**Felis catus Serpin family B member 6 (SERPINB6)**

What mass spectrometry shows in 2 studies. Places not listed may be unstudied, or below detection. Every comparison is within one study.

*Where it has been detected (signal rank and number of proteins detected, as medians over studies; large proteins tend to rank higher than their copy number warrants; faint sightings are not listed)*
- oocytes; #440 of 3200 (1 study)
- skeletal muscle; #560 of 2100 (1 study)
- connective tissue; #780 of 1800 (1 study)